## Danio rerio ppm1bb, Protein phosphatase 1B

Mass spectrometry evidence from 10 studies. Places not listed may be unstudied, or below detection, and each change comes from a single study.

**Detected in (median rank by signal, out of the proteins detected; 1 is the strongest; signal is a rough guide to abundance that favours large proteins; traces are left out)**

* embryo; no. 1300 of 5700 (2 studies, 680 to 1900)
* liver; no. 1400 of 5200 (1 study)
* PAC2 cells; no. 1700 of 6400 (1 study)
* gastrointestinal tract; no. 1000 of 1700 (1 study)
* ventricle; no. 1800 of 5000 (1 study)
* endothelial cells; no. 1100 of 2000 (1 study)
* atrium; no. 2100 of 5300 (1 study)
* sperm; no. 2700 of 4700 (1 study)
* larval trunk; no. 3000 of 5700 (1 study)

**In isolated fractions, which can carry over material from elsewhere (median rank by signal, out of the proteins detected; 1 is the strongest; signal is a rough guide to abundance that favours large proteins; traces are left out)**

* lens, cortex; no. 300 of 1600 (1 study)
* lens, nucleus; no. 430 of 1500 (1 study)